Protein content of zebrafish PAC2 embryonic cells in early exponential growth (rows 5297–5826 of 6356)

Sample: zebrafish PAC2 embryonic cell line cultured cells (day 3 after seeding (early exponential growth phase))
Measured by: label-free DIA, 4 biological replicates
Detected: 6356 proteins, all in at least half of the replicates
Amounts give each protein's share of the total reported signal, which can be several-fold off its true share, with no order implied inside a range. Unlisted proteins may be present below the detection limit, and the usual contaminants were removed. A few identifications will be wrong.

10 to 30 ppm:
A0A8M1RF48
A0A8M2BJG8
A0A8M6YW17
A0A8M6Z0G5
A0A8M9PEF7
A0A8M9PT57
A0A8M9QFP9
abraxas1 – BRCA1-A complex subunit Abraxas 1
accs – 1-aminocyclopropane-1-carboxylate synthase homolog (Arabidopsis)(non-functional)
acsbg2 – Long-chain-fatty-acid--CoA ligase ACSBG2
acss3 – Acyl-CoA synthetase short-chain family member 3, mitochondrial
adck5 – Uncharacterized aarF domain-containing protein kinase 5 isoform X1
adgre5b.2 – Adhesion G protein-coupled receptor E5
ago1 – Protein argonaute-1
alg3 – Dol-P-Man:Man(5)GlcNAc(2)-PP-Dol alpha-1,3-mannosyltransferase
alkbh7 – Alpha-ketoglutarate-dependent dioxygenase alkB homolog 7, mitochondrial
alpl – Alkaline phosphatase
arrb2b – Arrb2b protein
atg101 – Autophagy-related protein 101
atg5 – Autophagy protein 5
bptf – Nucleosome-remodeling factor subunit BPTF isoform X9
cacna2d1a – Voltage-dependent calcium channel subunit alpha-2/delta-1a isoform X4
ccny – Cyclin Y
clec16a – Protein CLEC16A isoform X2
cnot10 – CCR4-NOT transcription complex subunit 10
cobll1b – Cordon-bleu protein-like 1b isoform X4
cog3 – Conserved oligomeric Golgi complex subunit 3
cog8 – Conserved oligomeric Golgi complex subunit 8
col8a2 – Collagen alpha-2(VIII) chain isoform X1
crbn – Protein cereblon
ctsf – Cathepsin F
cul4a – Cullin 4A
cyp27a2 – Si:ch211-113j14.1
dennd4a – C-myc promoter-binding protein isoform X1
dip2ba – Disco-interacting protein 2 homolog B-A isoform X1
dync2li1 – Cytoplasmic dynein 2 light intermediate chain 1
enpp4 – Bis(5'-adenosyl)-triphosphatase enpp4
ep400 – E1A-binding protein p400 isoform X1
erc1b – ELKS/Rab6-interacting/CAST family member 1 isoform X4
fam135b – Family with sequence similarity 135 member B
fbxo44.1 – F-box only protein 44
fkbp14 – peptidylprolyl isomerase
fut11 – GDP-fucose protein O-fucosyltransferase 4
gatad2ab – GATA zinc finger domain containing 2Ab isoform X1
get1 – Guided entry of tail-anchored proteins factor 1
grm7 – Metabotropic glutamate receptor 7
hephl1a – ferroxidase
hspbp1 – Hsp70-binding protein 1
inpp4aa – Inositol polyphosphate-4-phosphatase type I A
ints1 – Integrator complex subunit 1
ints9 – Integrator complex subunit 9
kctd15 – BTB/POZ domain-containing protein kctd15
kdelr3 – ER lumen protein-retaining receptor 3
kif20ba – Kinesin-like protein KIF20B isoform X1
lamc1 – Laminin subunit gamma-1
lamp1a – Lysosome-associated membrane glycoprotein 1
LOC100002591 – GTPase IMAP family member 9
lpin1a – phosphatidate phosphatase
lrch4 – Leucine-rich repeat and calponin homology domain-containing protein 4 isoform X1
ly75 – Lymphocyte antigen 75
marchf5 – E3 ubiquitin-protein ligase MARCHF5
mfn2 – Mitofusin-2
mtmr12 – Myotubularin-related protein 12
nadsyn1 – Glutamine-dependent NAD(+) synthetase
nbas – NBAS subunit of NRZ tethering complex isoform X1
ndufa7 – NADH dehydrogenase [ubiquinone] 1 alpha subcomplex subunit 7
nkrf – NF-kappa-B-repressing factor
nmnat3 – Nicotinamide-nucleotide adenylyltransferase
nom1 – Nucleolar MIF4G domain-containing protein 1
nrg1 – Neuregulin 1
nuf2 – Kinetochore protein Nuf2
olah – S-acyl fatty acid synthase thioesterase, medium chain
paxip1 – PAX-interacting protein 1
pbx1a – Pre-B-cell leukemia homeobox 1a isoform X1
pcnp – PEST proteolytic signal-containing nuclear protein
pdxka – Pyridoxal kinase
pip5k1aa – Phosphatidylinositol-4-phosphate 5-kinase, type I, alpha
pnpla7b – lysophospholipase
polr1g – CD3e molecule, epsilon associated protein isoform 3
pon2 – Paraoxonase
ppic – Peptidyl-prolyl cis-trans isomerase
psip1a – PC4 and SFRS1 interacting protein 1a
ptprfb – Receptor-type tyrosine-protein phosphatase F
pus10 – tRNA pseudouridine synthase Pus10
rab11fip2 – Rab11 family-interacting protein 2
rab43 – Ras-related protein Rab-43
rad18 – RING-type E3 ubiquitin transferase
ranbp9 – Ran-binding protein 9
rassf2a – Ras association domain family member 2a
rgmb – Dragon
rictorb – Rapamycin-insensitive companion of mTOR isoform X2
rims3 – Regulating synaptic membrane exocytosis protein 3
rufy1 – RUN and FYVE domain-containing 1
sdhaf4 – Succinate dehydrogenase assembly factor 4, mitochondrial
setd1a – SET domain-containing 1A, histone lysine methyltransferase
sh3glb1b – Endophilin-B1
si:ch1073-340j19.1 – von Willebrand factor A domain-containing protein 5A isoform X2
si:ch211-243j20.2 – Uridine-cytidine kinase
si:ch73-390b10.2 – Golgi pH regulator
si:dkey-10c21.1 – Si:dkey-10c21.1
si:dkey-163m14.2 – Proteinase-activated receptor 1
si:dkey-199f5.8 – Beta-1,4-galactosyltransferase
sirt3 – NAD-dependent protein deacetylase sirtuin-3, mitochondrial isoform X1
slc38a10 – Solute carrier family 38 member 10 isoform X2
slc38a5b – Slc38a3 protein
smarcal1 – SWI/SNF-related matrix-associated actin-dependent regulator of chromatin subfamily A-like protein 1
smg9 – Nonsense-mediated mRNA decay factor SMG9
sorbs1 – Sorbin and SH3 domain-containing protein 1 isoform X22
srpx – Sushi repeat-containing protein SRPX isoform X1
st3gal3a – CMP-N-acetylneuraminate-beta-1,4-galactoside alpha-2,3-sialyltransferase
taf2 – Transcription initiation factor TFIID subunit 2
tbc1d15 – TBC1 domain family member 15
tifa – TRAF-interacting protein with FHA domain-containing protein A
tpm1 – Tropomyosin 1 (alpha)
trim33 – E3 ubiquitin-protein ligase TRIM33
trim35-28 – Tripartite motif containing 35-28
tubgcp3 – Gamma-tubulin complex component 3
ubr2 – E3 ubiquitin-protein ligase
xpo6 – Exportin-6
yars2 – Tyrosine--tRNA ligase
yme1l1a – ATP-dependent zinc metalloprotease YME1L1
zc3h4 – Zinc finger CCCH domain-containing protein 4
zc3hc1 – Zinc finger, C3HC-type containing 1
zcchc8 – Zinc finger CCHC domain-containing protein 8 isoform X2
zfp36l2 – mRNA decay activator protein ZFP36
zgc:158270 – Uncharacterized protein LOC791213
zgc:77739 – UPF0462 protein C4orf33 homolog

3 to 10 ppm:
A0A8M1RKM6
A0A8M1RMB4
A0A8M2B9I6
A0A8M3ANB2
A0A8M3ANV3
A0A8M3ASL5
A0A8M6YY36
A0A8M6YY70
A0A8M6Z232
A0A8M6Z4P8
A0A8M6Z4S0
A0A8M6Z6E6
A0A8M6Z6T9
A0A8M6Z8C1
A0A8M9PCY4
A0A8M9PIH9
A0A8M9PNM3
A0A8M9PS63
A0A8M9PW37
A0A8M9PXG7
A0A8M9PY65
A0A8M9Q0X9
A0A8M9QC44
A0A8M9QGI0
abcc3 – ATP-binding cassette sub-family C member 3 isoform X2
abcc5 – ATP-binding cassette sub-family C member 5
abhd17aa – palmitoyl-protein hydrolase
ace – Angiotensin-converting enzyme
acin1b – Apoptotic chromatin condensation inducer 1b
acyp1 – Acylphosphatase
adcy9a – adenylate cyclase
adgrl2a – Adhesion G protein-coupled receptor L2a
adob – 2-aminoethanethiol (Cysteamine) dioxygenase B
alg12 – Mannosyltransferase
ammecr1 – AMME syndrome candidate gene 1 protein
angpt1 – Angiopoietin-1
ankrd52 – Serine/threonine-protein phosphatase 6 regulatory ankyrin repeat subunit C
ap3s2 – AP-3 complex subunit sigma-2
ap5m1 – AP-5 complex subunit mu-1
apaf1 – Apoptotic protease-activating factor 1
aptx – Aprataxin
arhgap17b – Rho GTPase-activating protein 17
arhgap31 – Rho GTPase-activating protein 31 isoform X2
arhgap42b – Rho GTPase-activating protein 42
arhgap46a – Uncharacterized protein isoform X1
arhgef37 – Rho guanine nucleotide exchange factor (GEF) 37
arpp19b – cAMP-regulated phosphoprotein 19b isoform X1
asap1a – Arf-GAP with SH3 domain, ANK repeat and PH domain-containing protein 1a isoform X4
asap2a – Arf-GAP with SH3 domain, ANK repeat and PH domain-containing protein 2a
atf7a – Atf7a
atp11c – Phospholipid-transporting ATPase
atp5meb – ATP synthase F(0) complex subunit e, mitochondrial
atp8a1 – P-type phospholipid transporter
atxn1l – Ataxin-1-like
b3glcta – Beta-3-glucosyltransferase a
bag5 – BAG family molecular chaperone regulator 5
bcl9l – B-cell CLL/lymphoma 9-like protein isoform X2
brd8b – Bromodomain-containing protein 8
cc2d1b – Coiled-coil and C2 domain-containing protein 1B
ccdc6b – Ccdc6b protein
cdk12 – Cyclin-dependent kinase 12
cdk4 – Cyclin-dependent kinase 4
cdk8 – Cyclin-dependent kinase 8
cenpp – Centromere protein P
cenpt – Centromere protein T isoform X1
cenpu – Centromere protein U
cfap36 – Cilia- and flagella-associated protein 36
ch25hl3 – Cholesterol 25-hydroxylase
chpf2 – Hexosyltransferase
cnot4b – CCR4-NOT transcription complex subunit 4
cnpy1 – Protein canopy-1
cog4 – Conserved oligomeric Golgi complex subunit 4
cog5 – Conserved oligomeric Golgi complex subunit 5
col6a1 – Collagen, type VI, alpha 1
coq10b – Coenzyme Q-binding protein COQ10 homolog B, mitochondrial
coq8a – Atypical kinase COQ8A, mitochondrial
coq8b – Atypical kinase COQ8B, mitochondrial
cox6b2 – Cytochrome c oxidase subunit
crls1 – Cardiolipin synthase (CMP-forming)
cspg5a – Chondroitin sulfate proteoglycan 5 isoform X8
cttnbp2 – Cortactin-binding protein 2
cwc25 – CWC25 spliceosome-associated protein homolog
cyp8b1.3 – Cytochrome P450 8B3
dag1 – Dystroglycan 1
dcun1d2a – DCN1-like protein
ddr2l – Discoidin domain-containing receptor 2
ddx28 – ATP-dependent RNA helicase
ddx55 – ATP-dependent RNA helicase DDX55
dennd5a – DENN domain-containing protein 5A isoform X1
depdc5 – GATOR1 complex protein DEPDC5 isoform X5
dhx29 – ATP-dependent RNA helicase DHX29
dip2ca – Disco-interacting protein 2 homolog C isoform X7
dmd – Dystrophin
dnmt3ba – DNA (cytosine-5-)-methyltransferase
dock5 – Dedicator of cytokinesis 5
dpf2l – D4, zinc and double PHD fingers family 2,-like
dsc2l – Desmocollin 2-like protein
dync2i2 – WD repeat domain 34
edem1 – alpha-1,2-Mannosidase
edem3 – alpha-1,2-Mannosidase
ehbp1 – EH domain-binding protein 1 isoform X2
elf2b – E74-like factor 2b (ets domain transcription factor)
epb41l5 – Band 4.1-like protein 5
ercc2 – General transcription and DNA repair factor IIH helicase subunit XPD
ercc4 – DNA repair endonuclease XPF
etnk2 – ethanolamine kinase
exoc1 – Exocyst complex component 1
exoc6 – Exocyst complex component
ext2 – Exostosin-2
fam8a1b – Family with sequence similarity 8, member A1
fam98b – Family with sequence similarity 98, member B
fbln7 – Fibulin-7 isoform X3
fbxl7 – F-box/LRR-repeat protein 7
fbxo38 – F-box only protein 38 isoform X1
fbxw11b – F-box and WD repeat domain-containing 11-B
fcf1 – rRNA-processing protein FCF1 homolog
fgfrl1b – Fibroblast growth factor receptor-like 1
fggy – FGGY carbohydrate kinase domain-containing protein
fhl1b – Four and a half LIM domains protein 1
fignl1 – Fidgetin-like protein 1
fnbp4 – Formin-binding protein 4
fndc3ba – Fibronectin type III domain containing 3Ba isoform X1
fuom – Fucose mutarotase
fxn – Frataxin, mitochondrial
galcb – Galactocerebrosidase
galnt7 – Polypeptide N-acetylgalactosaminyltransferase
gba2 – Non-lysosomal glucosylceramidase
gcfc2 – Intron Large complex component GCFC2
gemin4 – Gem (Nuclear organelle) associated protein 4
gemin6 – Gem-associated protein 6
gipc2 – GAIP c-terminus interacting protein 2
glmp – Glycosylated lysosomal membrane protein
gnl1 – Guanine nucleotide-binding protein-like 1
gnsb – N-acetylglucosamine-6-sulfatase
golga3 – Golgin subfamily A member 3 isoform X1
gpatch8 – G patch domain-containing 8
gpn3 – GPN-loop GTPase 3
gpx4b – Glutathione peroxidase
grhpra – Glyoxylate reductase/hydroxypyruvate reductase
hccsa.1 – Holocytochrome c-type synthase
heatr5a – HEAT repeat-containing protein 5A
hltf – Helicase-like transcription factor
hmg20a – High mobility group protein 20A
hpse2 – Inactive heparanase-2 isoform X1
iba57 – Iron-sulfur cluster assembly factor IBA57, mitochondrial
ift81 – Intraflagellar transport protein 81 homolog
im:7160392 – Uncharacterized protein LOC553299
ints12 – Integrator complex subunit 12
ints14 – Integrator complex subunit 14
ints2 – Integrator complex subunit 2
ints6l – Integrator complex subunit 6
irak1 – Interleukin-1 receptor-associated kinase 1
itfg1 – Integrin alpha FG-GAP repeat-containing 1
itprip – Inositol 1,4,5-trisphosphate receptor-interacting protein
ivns1abpb – Influenza virus NS1A-binding protein homolog B
jun – Transcription factor Jun
kansl3 – KAT8 regulatory NSL complex subunit 3
kctd12.1 – BTB/POZ domain-containing protein KCTD12.1
kdm2aa – [histone H3]-dimethyl-L-lysine(36) demethylase
kdm4aa – [histone H3]-trimethyl-L-lysine(9) demethylase
kdm5c – Lysine-specific demethylase 5D
keap1b – Kelch-like ECH-associated protein 1B
kgd4 – 28S ribosomal protein S36, mitochondrial
kif11 – Kinesin family member 11
kif22 – Kinesin-like protein KIF22
kptn – KICSTOR complex protein kaptin
l3hypdh – trans-L-3-hydroxyproline dehydratase
larp6a – La ribonucleoprotein 6, translational regulator a
lhfpl6 – LHFPL tetraspan subfamily member 6 protein
lin9 – Protein lin-9 homolog
lmbrd1 – Lysosomal cobalamin transport escort protein LMBD1
LOC100006764 – Uncharacterized protein isoform X1
LOC110438850 – Poly [ADP-ribose] polymerase
LOC558721 – Uncharacterized protein
lonp2 – Lon protease homolog 2, peroxisomal
lpcat1 – Lysophosphatidylcholine acyltransferase 1
lrp5 – Low density lipoprotein-related protein 6
lrr1 – Leucine-rich repeat protein 1
lrrc57 – Leucine-rich repeat-containing protein 57
lrrc58b – Leucine-rich repeat-containing 58b
lrrc8da – Leucine-rich repeat-containing 8 VRAC subunit Da
ltbp3 – Latent-transforming growth factor beta-binding protein 3 isoform X3
lxn – Latexin isoform X5
mad1l1 – Mitotic spindle assembly checkpoint protein MAD1
magi1b – Membrane-associated guanylate kinase, WW and PDZ domain-containing protein 1
man1a2 – alpha-1,2-Mannosidase
man1b1b – alpha-1,2-Mannosidase
map2k6 – Dual specificity mitogen-activated protein kinase kinase 6
mark3a – MAP/microtubule affinity-regulating kinase 3
mbtps1 – Membrane-bound transcription factor site-1 protease
mecp2 – Methyl-CpG-binding protein 2
med18 – Mediator of RNA polymerase II transcription subunit 18
med20 – Mediator of RNA polymerase II transcription subunit 20
med25 – Mediator of RNA polymerase II transcription subunit 25
mex3a – Mex-3 RNA binding family member A
mhc1zba – MHC class I antigen ZBA transcript variant 1
mms22l – Protein MMS22-like
mon1a – Vacuolar fusion protein MON1 homolog
mov10b.2 – Putative helicase mov-10-B.2
mrc2 – C-type mannose receptor 2
mrm1 – Mitochondrial rRNA methyltransferase 1 homolog (S. cerevisiae)
mrpl14 – Large ribosomal subunit protein uL14m
mrps18a – Large ribosomal subunit protein mL66
msrab – Mitochondrial peptide methionine sulfoxide reductase
mtif3 – Mitochondrial translational initiation factor 3
mtmr14 – Phosphatidylinositol-3,5-bisphosphate 3-phosphatase MTMR14 isoform X2
myd88 – Myeloid differentiation primary response protein MyD88
myo9b – Unconventional myosin-IXb isoform X5
nadkb – NAD(+) kinase
nap1l4b – Nucleosome assembly protein 1-like 4b isoform X4
nat9 – Alpha/beta-tubulin-N-acetyltransferase 9
ncaph2 – Condensin-2 complex subunit H2
ncdn – Neurochondrin
ncoa3 – Nuclear receptor coactivator 3
nedd1 – NEDD1 gamma-tubulin ring complex targeting factor
neo1a – Neogenin
notch3 – Neurogenic locus notch homolog protein 3 precursor
nr2f6b – Nuclear receptor subfamily 2 group F member 6
nras – GTPase NRas
nrcama – Neural cell adhesion molecule L1
nsmce1 – Non-structural maintenance of chromosomes element 1 homolog
nt5dc2 – 5'-nucleotidase domain-containing 2
olfml3a – Olfactomedin-like protein 3A
osbpl6 – Oxysterol-binding protein
otud4 – OTU domain-containing protein 4
p33monox – Putative monooxygenase p33MONOX
paip2b – Polyadenylate-binding protein-interacting protein 2B
pank2 – pantothenate kinase
parp12a – Poly (ADP-ribose) polymerase family, member 12a
pcdh15a – Protocadherin-15
pcdh2g10 – Protocadherin 2 gamma 10
pcf11 – Pre-mRNA cleavage complex 2 protein Pcf11
pcsk9 – Proprotein convertase subtilisin/kexin type 9
pcyt1ab – choline-phosphate cytidylyltransferase
pdpr – Pyruvate dehydrogenase phosphatase regulatory subunit, mitochondrial
phlda2 – Pleckstrin homology-like domain family A member 2
phyh – Phytanoyl-CoA dioxygenase, peroxisomal
pi4kb – Phosphatidylinositol 4-kinase beta
pigg – Si:ch73-49o8.1
pigq – Phosphatidylinositol N-acetylglucosaminyltransferase subunit Q isoform X1
pik3c3 – Phosphatidylinositol 3-kinase catalytic subunit type 3
pik3r3b – Phosphatidylinositol 3-kinase regulatory subunit gamma
pitx2 – Pituitary homeobox 2
plcl1 – Phosphoinositide phospholipase C
pld1b – Phospholipase
plod2 – procollagen-lysine 5-dioxygenase
plxna3 – Plexin A3
pnpla6 – lysophospholipase
poc1b – POC1 centriolar protein homolog B
poglut1 – Protein O-glucosyltransferase 1 isoform X1
pogzb – Pogo transposable element-derived with ZNF domain b
polr3c – DNA-directed RNA polymerase III subunit RPC3
ppap2d – Phosphatidic acid phosphatase type 2D
ppp1r13bb – Protein phosphatase 1, regulatory subunit 13Bb
prkaa2 – 5'-AMP-activated protein kinase catalytic subunit alpha-2
prkab2 – 5'-AMP-activated protein kinase subunit beta-2
prkcz – Protein kinase C
prkrip1 – PRKR-interacting protein 1 homolog
prnprs3 – Prion protein 2
ptprsa – protein-tyrosine-phosphatase
Q66ID3
r3hdm1 – R3H domain-containing 1
rab35b – Ras-related protein Rab-35
rab3ip – Zgc:110270
rabl3 – Rab-like protein 3
ralgapb – Ral GTPase-activating protein subunit beta
ralgps2 – Ral-A exchange factor RalGPS2
rangrf – Ran guanine nucleotide release factor
rasal2 – Ras GTPase-activating protein nGAP isoform X2
rasef – Ras and EF-hand domain-containing protein
rbm14b – RNA-binding protein 14
rbm15b – Zgc:175165 protein
rbm7 – RNA-binding protein 7
rc3h1a – RING-type E3 ubiquitin transferase
rcbtb2 – RCC1 and BTB domain-containing protein 2
retreg3 – Reticulophagy regulator 3
rmnd5b – E3 ubiquitin-protein transferase RMND5B
rnf113a – E3 ubiquitin-protein ligase RNF113A
rnf213a – E3 ubiquitin-protein ligase rnf213-alpha
rp2 – Protein XRP2
rpz2 – Rapunzel 2
rras2 – RAS-related 2
rsf1b.1 – Remodeling and spacing factor 1 isoform X2
runx1 – Runt-related transcription factor
runx2a – Runt-related transcription factor
scrn3 – Secernin-3
scube3 – Signal peptide, CUB and EGF-like domain-containing protein 2
sec62 – Translocation protein SEC62
serac1 – Protein SERAC1
serinc2 – Serine incorporator 2
sestd1 – SEC14 domain and spectrin repeat-containing protein 1
sh2b3 – SH2B adapter protein 3 isoform X1
si:ch211-114c12.2 – Hi37
si:ch211-198n5.11 – methylcrotonoyl-CoA carboxylase
si:ch211-244o22.2 – Si:ch211-244o22.2
si:ch211-282j22.3 – alpha-1,2-Mannosidase
si:ch211-285f17.1 – Sickle tail protein homolog isoform X14
si:ch73-193c12.2 – Si:ch73-193c12.2
si:ch73-234b20.5 – Si:ch73-234b20.5
si:ch73-40i7.5 – Amyloid-beta A4 precursor protein-binding family A member 3
si:dkey-119f1.1 – Structural maintenance of chromosomes protein 6
si:dkey-219c3.2 – Transcription initiation factor TFIID subunit 4 isoform X2
si:dkey-82f1.1 – DENN domain-containing protein 2A
sim1a – Single-minded homolog 1-A
sin3aa – Paired amphipathic helix protein Sin3a
sirt1 – protein acetyllysine N-acetyltransferase
skic3 – Superkiller complex protein 3
slc12a7a – Solute carrier family 12 member 7 isoform X1
slc19a1 – Reduced folate transporter
slc25a23a – Mitochondrial adenyl nucleotide antiporter SLC25A23 isoform X4
slc35e1 – Solute carrier family 35 member E1
smc5 – Structural maintenance of chromosomes protein 5
smg5 – Nonsense-mediated mRNA decay factor SMG5
smg6 – Telomerase-binding protein EST1A
snap29 – Synaptosomal-associated protein 29
snupn – Snurportin-1
snx29 – Sorting nexin 29
sos1 – Son of sevenless homolog 1
sp100.1 – Nuclear body protein SP140-like protein isoform X1
sp3b – Transcription factor Sp3 isoform X1
sparc – SPARC
spryd3 – SPRY domain-containing 3
sra1 – Steroid receptor RNA activator 1
srcap – Uncharacterized protein srcap isoform X3
st7 – Suppressor of tumorigenicity 7 protein homolog
stard7 – StAR-related lipid transfer protein 7, mitochondrial
stat2 – Signal transducer and activator of transcription
stk16 – non-specific serine/threonine protein kinase
supt3h – SPT3 homolog, SAGA and STAGA complex component
suz12a – Polycomb protein suz12-A
suz12b – Polycomb protein suz12-B
syf2 – Pre-mRNA-splicing factor syf2
syne1a – Nesprin-1 isoform X1
sypl1 – Synaptophysin-like 1
sypl2b – Synaptophysin-like protein 2b isoform X1
syvn1 – RING-type E3 ubiquitin transferase
taf1 – Transcription initiation factor TFIID subunit
taf3 – Transcription initiation factor TFIID subunit 3
taf8 – Transcription initiation factor TFIID subunit 8
tanc1b – Protein TANC1 isoform X4
tbc1d4 – TBC1 domain family member 4
tbc1d5 – TBC1 domain family member 5
timp2a – Metalloproteinase inhibitor 2
tlk2 – Serine/threonine-protein kinase tousled-like 2
tmed5 – Transmembrane emp24 domain-containing protein 5 precursor
tmem126a – Transmembrane protein 126A
tmem14a – Uncharacterized protein LOC799515
tmem168a – Transmembrane protein 168-A
tmem175 – Endosomal/lysosomal proton channel TMEM175
tmem201 – Transmembrane protein 201
tmem231 – Transmembrane protein 231
tmem245 – Transmembrane protein 245 isoform X1
tmem260 – Protein O-mannosyl-transferase TMEM260 isoform X2
tmem41aa – Transmembrane protein 41A-A
tmem41b – Transmembrane protein 41B
tnfaip2a – Tumor necrosis factor alpha-induced protein 2a isoform X1
tnpo1 – Transportin-1
tns2a – Tensin-2 isoform X3
trip11 – Thyroid hormone receptor interactor 11
trmt10a – tRNA methyltransferase 10 homolog A
tssc4 – U5 small nuclear ribonucleoprotein TSSC4
ttc9c – Tetratricopeptide repeat domain 9C
ube2f – NEDD8-conjugating enzyme UBE2F
ube2z – Ubiquitin-conjugating enzyme E2 Z
ubr1 – E3 ubiquitin-protein ligase
ubtd2 – Ubiquitin domain-containing protein 2
ugt5b1 – UDP glucuronosyltransferase 5 family polypeptide b1
uri1 – Protein phosphatase 1 regulatory subunit 19
usp25 – Ubiquitin carboxyl-terminal hydrolase 25
usp40 – Ubiquitin carboxyl-terminal hydrolase 40
utp20 – Small subunit processome component 20 homolog
vrk3 – Vaccinia related kinase 3
washc1 – WASH complex subunit 1
washc2c – WASH complex subunit 2 isoform X2
wdr4 – tRNA (guanine-N(7)-)-methyltransferase non-catalytic subunit wdr4
wdr62 – WD repeat domain 62
wdr89 – WD repeat-containing protein 89
wif1 – Wnt inhibitory factor 1
wipf1b – WAS/WASL-interacting protein family member 1
wnk1a – non-specific serine/threonine protein kinase
wrn – DNA 3'-5' helicase
xiap – E3 ubiquitin-protein ligase XIAP
xpr1a – Si:dkey-6n6.7 protein
xylt2 – Xylosyltransferase 2
zbtb33 – Transcriptional regulator Kaiso
zc3h11a – Zinc finger CCCH domain-containing protein 11A isoform X1
zc3h13 – Zinc finger CCCH domain-containing protein 13
zfhx2 – Uncharacterized protein zfhx2 isoform X1
zfyve16 – Zinc finger FYVE domain-containing protein
zfyve19 – Abscission/NoCut checkpoint regulator
zfyve27 – Protrudin
zgc:110158 – Uncharacterized protein LOC553590 isoform 1
zgc:171679 – Neoverrucotoxin subunit alpha
zgc:172106 – Uncharacterized protein LOC100136844 precursor
zgc:174863 – Uncharacterized protein isoform X1
zmym4.1 – Zinc finger MYM-type protein 4 isoform X1
zmynd8 – MYND-type zinc finger-containing chromatin reader ZMYND8 isoform X2
znf598 – E3 ubiquitin-protein ligase ZNF598
znf687b – Zinc finger protein 687b
znf839 – Zinc finger protein 839
zpax4 – Zona pellucida protein AX 4
zswim8 – Zinc finger SWIM domain-containing protein 8 isoform X2
zyg11 – Protein zyg-11 homolog